**ELMO3 – Engulfment and cell motility protein 3 in Homo sapiens [Q96BJ8]**

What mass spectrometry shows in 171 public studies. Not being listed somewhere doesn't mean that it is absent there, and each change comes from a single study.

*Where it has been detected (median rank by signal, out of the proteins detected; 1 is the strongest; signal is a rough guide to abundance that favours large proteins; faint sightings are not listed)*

KM12SM cells  rank 510 of 6700 (1 study)
KM12C cells  rank 620 of 6800 (1 study)
intestine  rank 790 of 2600 (1 study)
colon cancer cells  rank 1200 of 6100 (1 study)
SK-MEL-28 cells  rank 1900 of 11000 (1 study)
KM12 cells  rank 1700 of 6700 (1 study)
organotypic epidermis  rank 1900 of 6700 (1 study)
jejunal enteroids  rank 2000 of 6700 (1 study)
NCI-H1568 cells  rank 2100 of 7200 (1 study)
jejunal mucosa  rank 2100 of 6400 (1 study)
HT-29 cells  rank 2500 of 9100 (3 studies, 830 to 4100)
AsPC-1 cells  rank 2000 of 5300 (2 studies, 1900 to 2100)
HaCaT cells  rank 2500 of 8400 (3 studies, 1800 to 2600)
BT-20 cells  rank 2200 of 6000 (2 studies, 1700 to 2600)
LS1034 cells  rank 2500 of 7900 (1 study)
KM12L4a cells  rank 2100 of 5600 (1 study)
HPAF-II cells  rank 1800 of 3800 (2 studies, 1400 to 2100)
LS180 cells  rank 3000 of 11000 (1 study)
MCF10A cells  rank 2400 of 6800 (6 studies, 1800 to 4200)
SCaBER cells  rank 2200 of 5400 (1 study)
Capan-2 cells  rank 2100 of 4900 (1 study)
HaCaT cells (Homo sapiens with Human alphaherpesvirus 1)  rank 2400 of 6600 (1 study)
A-498 cells  rank 2500 of 7400 (1 study)
prostate cancer organoids  rank 2500 of 7100 (1 study)
intestinal epithelial cell monolayers  rank 2300 of 5500 (1 study)
AGS cells  rank 2500 of 6400 (2 studies, 1800 to 3200)
SW480 cells  rank 2800 of 8000 (2 studies, 1800 to 3700)
colon organoids  rank 2300 of 5400 (2 studies, 1500 to 3200)
intestinal organoid monolayers (Homo sapiens with microbial community)  rank 2500 of 6300 (1 study)
pancreatic cancer cell lines  rank 1900 of 3500 (1 study)
low-grade serous ovarian cancer cells  rank 1900 of 3400 (1 study)
H441 cells  rank 2900 of 7700 (2 studies, 2400 to 3400)
colorectal adenoma  rank 2600 of 6300 (2 studies, 2400 to 2800)
prostate tumor orthograft (Homo sapiens with Mus musculus)  rank 1800 of 3000 (1 study)
skin tumor  rank 2700 of 6500 (1 study)
limbal epithelial stem cells  rank 2100 of 4100 (1 study)
cultured breast cell line  rank 2800 of 6900 (1 study)
skin organoid epidermis  rank 2800 of 7100 (1 study)
enteroids  rank 2700 of 6300 (1 study)
Ishikawa cells  rank 2800 of 6800 (1 study)
OE33 cells  rank 2300 of 4600 (2 studies, 2200 to 2400)
EGI-1 cells  rank 2600 of 5800 (1 study)
NCI-H1975 cells  rank 1900 of 3000 (1 study)
placenta barrier model  rank 3000 of 7000 (1 study)
kidney cortex  rank 2800 of 6200 (1 study)
jejunal enterocytes  rank 2800 of 6200 (1 study)
DU145 cells  rank 2800 of 6200 (2 studies, 1900 to 3800)
MDA-MB-468 cells  rank 2800 of 6200 (4 studies, 2600 to 4000)
SW1463 cells  rank 3400 of 8600 (1 study)
sperm  rank 3100 of 6800 (2 studies, 1800 to 4300)
MCF7 and T47D cells  rank 3200 of 7400 (1 study)
epidermis of skin equivalent  rank 2300 of 3700 (1 study)
22Rv1 cells  rank 3000 of 6300 (4 studies, 2400 to 3300)
pancreas  rank 3000 of 6200 (1 study)
keratinocytes  rank 2500 of 4200 (3 studies, 1700 to 3300)
OKF6/TERT1 cells  rank 2500 of 4100 (1 study)
N/TERT keratinocytes  rank 2700 of 4700 (1 study)
HCC1937 cells  rank 2600 of 4100 (1 study)
kidney  rank 3200 of 6400 (1 study)
MDA-MB-415 cells  rank 2600 of 4000 (1 study)
exocrine pancreas  rank 3100 of 5800 (2 studies, 3000 to 3200)
A431 cells  rank 3600 of 7900 (1 study)
BT-474 cells  rank 3700 of 8000 (2 studies, 3300 to 4000)
colon goblet cells  rank 3400 of 6800 (1 study)
LNCaP AI cells  rank 3400 of 6700 (1 study)
MCF-7 cells  rank 3500 of 6800 (14 studies, middle half 2800 to 4400)
LNCaP cells  rank 3400 of 6300 (5 studies, 570 to 4200)
HCT116 cells  rank 3400 of 6500 (18 studies, middle half 2900 to 3800)
GP2d cells  rank 3400 of 6200 (1 study)
CaOV3 cells  rank 3000 of 5000 (1 study)
Calu-3 cells (Homo sapiens with Severe acute respiratory syndrome coronavirus 2)  rank 3700 of 7400 (4 studies, 1900 to 4500)
cultured cancer cells  rank 3900 of 8300 (1 study)
transplanted colon organoids  rank 3000 of 4700 (1 study)
prostate cancer cells  rank 4000 of 8400 (2 studies, 3300 to 4600)
KYSE-270 cells  rank 4000 of 8300 (1 study)
T47D cells  rank 3300 of 5700 (4 studies, 3100 to 4200)
pancreatic stroma  rank 3200 of 5300 (1 study)
NCI-H292 cells  rank 3400 of 6000 (1 study)
LS174T cells  rank 3400 of 6000 (1 study)
bronchial epithelial cells (Homo sapiens with Severe acute respiratory syndrome-related coronavirus)  rank 3300 of 5400 (1 study)
DLD-1 cells  rank 4200 of 8900 (3 studies, 2600 to 5500)
patient-derived tumoroids  rank 3600 of 6600 (1 study)
bronchial epithelial cells  rank 3300 of 5500 (1 study)
colon mucosa  rank 3200 of 4900 (1 study)
kidney tubulointerstitium  rank 3800 of 6800 (1 study)
colorectal cancer organoids  rank 3700 of 6300 (2 studies, 3600 to 3700)
OECM-1 cells  rank 3800 of 6700 (1 study)
SU.86.86 cells  rank 4100 of 7900 (1 study)
bronchial epithelial cells (Homo sapiens with Severe acute respiratory syndrome coronavirus 2)  rank 3400 of 5400 (1 study)
esophagus  rank 3600 of 5900 (2 studies, 3500 to 3700)
Calu-3 cells  rank 4000 of 7400 (2 studies, 3200 to 4900)
HBEC3-KT cells  rank 3200 of 4600 (1 study)
urothelial cells (Homo sapiens with BK polyomavirus)  rank 4100 of 7500 (1 study)
urothelial cells  rank 4100 of 7500 (1 study)
Caco-2 cells (Homo sapiens with Severe acute respiratory syndrome coronavirus 2)  rank 3700 of 6100 (2 studies, 2900 to 4500)
pancreatic islets  rank 3700 of 5800 (2 studies, 2900 to 4500)
colon  rank 3600 of 5600 (2 studies, 3000 to 4300)
exocrine pancreas parenchyma  rank 3800 of 5900 (1 study)
head and neck squamous cell carcinoma tumor  rank 4700 of 9200 (1 study)
skin  rank 3600 of 5200 (1 study)
lung  rank 5000 of 9800 (2 studies, 4200 to 5700)
colorectal tumor  rank 4500 of 8000 (2 studies, 3600 to 5400)
COR-L24 cells  rank 4600 of 8500 (1 study)
Caco-2 cells  rank 4000 of 6300 (2 studies, 3400 to 4600)
TT cells  rank 4600 of 8100 (1 study)
pancreatic tumor  rank 4600 of 8200 (2 studies, 4500 to 4700)
SW1990 cells  rank 4300 of 7000 (1 study)
1321N1 cells  rank 5400 of 11000 (1 study)
gastric cancer cell lines  rank 4600 of 7500 (1 study)
ovarian tumor  rank 5000 of 8900 (1 study)
breast tumor  rank 4400 of 6700 (1 study)
EBC-1 cells  rank 4500 of 7100 (1 study)
SNU-C5 cells  rank 4900 of 8000 (1 study)
SNU-C5 cells (Homo sapiens with Escherichia coli)  rank 5300 of 9100 (1 study)
trophectoderm-like cells  rank 5300 of 8600 (1 study)
NCI-H2030 cells  rank 5200 of 7900 (1 study)
Huh7 cells  rank 5600 of 9000 (2 studies, 4000 to 7300)
induced pluripotent stem cells  rank 5300 of 8000 (3 studies, 3800 to 6200)
embryoid bodies  rank 6000 of 9500 (1 study)

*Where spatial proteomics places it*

nucleus  CFBE41o- cells
cytosol  NCI-H2009 cells

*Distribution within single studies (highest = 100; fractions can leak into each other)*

pancreas cancer cell lines 100, stomach cancer cell lines 96, large intestine cancer cell lines 93, upper aerodigestive tract cancer cell lines 78, down to endometrium cancer cell lines 11
HCC70 cells 100, HCC1937 cells 87, LCC2 cells 69, MCF7 cells 54, down to SK-BR-3 cells 28
BT-20 cells 100, T47D cells 64, SUM149PT cells 63, HCC1143 cells 62, down to CAL-51 cells 25
MDA-MB-453 cells 100, MDA-MB-468 cells 83, HCC1937 cells 73, HCC2157 cells 72, down to BT-549 cells 44
HCT116 cells 100, HEK293T cells 3, U2OS cells 2, RPE1 cells 2
A431 cells 100, MCF7 cells 63, NCI-H2030 cells 37, NCI-H1975 cells 12
AsPC-1 cells 100, Panc 10.05 cells 26, HPAC cells 25, SW1990 cells 19

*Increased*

SARS-CoV-2 infection (24 h) vs mock — human Calu-3 cells — 1.5× (n=3)
day 17 of differentiation vs day 0 — human induced pluripotent stem cells differentiated into keratinocytes in culture — 2.3× (n=5)
MALAT1 knockdown vs negative control — human LM3 hepatocellular carcinoma cells — quantified only in MALAT1 knockdown (n=3)
co-culture with neural progenitor cells vs spheroids alone — human MCF-7 breast cancer cells FACS-sorted from 3D spheroids — 1.3× (n=4)

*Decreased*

venetoclax-azacitidine resistant subline vs parental — human HL-60 acute myeloid leukemia cells — quantified only in parental (n=4)
day 1 vs day 0 of neuronal differentiation — H9 human embryonic stem cells differentiating into induced neurons by NGN2 induction — 1.8× (n=2)
day 2 vs day 0 of neuronal differentiation — H9 human embryonic stem cells differentiating into induced neurons by NGN2 induction — 4.5× (n=2)
day 4 vs day 0 of neuronal differentiation — H9 human embryonic stem cells differentiating into induced neurons by NGN2 induction — 12× (n=2)
day 6 vs day 0 of neuronal differentiation — H9 human embryonic stem cells differentiating into induced neurons by NGN2 induction — 25× (n=2); this study has 3 more such comparisons
Crohn's disease vs healthy control — intestinal biopsies (ileum or colon) from newly diagnosed, treatment-naive patients and healthy controls — 2.4× (n=67)
day 3 of neuronal differentiation vs undifferentiated iPSCs — human KOLF2.1J iPSCs differentiated into neurons in culture — quantified only in day 0 (n=5)
large cell neuroendocrine carcinoma vs adenocarcinoma — early-stage non-small cell lung cancer tumours — 1.8× (n=10)
TGF-β1 (10 days) vs untreated — human MCF10A cells — 1.4× (n=2)
long-term estrogen-deprived (LTED) vs parental, both serum-starved and unstimulated — human MCF7 breast cancer cells — 1.9× (n=3)
PC3 prostate cancer cells vs benign RWPE-1 cells, both in MEM — human PC3 prostate cancer cells vs human RWPE-1 benign prostate epithelial cells — quantified only in RWPE-1 MEM (n=3)
signet ring carcinoma cells vs non-cancerous epithelial cells — laser-microdissected cells from formalin-fixed prostate tissue of a patient with signet ring cell carcinoma — 1.7× (n=3)

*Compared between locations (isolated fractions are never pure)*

milk fat globule membrane fraction vs intact milk fat globules — washed milk fat globules from human breast milk — 3.6× higher (n=12)
islets vs exocrine tissue, non-pregnant — Homo sapiens — 1.7× lower (n=6)

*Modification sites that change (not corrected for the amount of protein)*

S332 phosphorylation (Q96BJ8): 10% serum (10 min) vs untreated — human HaCaT cells — 5.7× higher (n=4)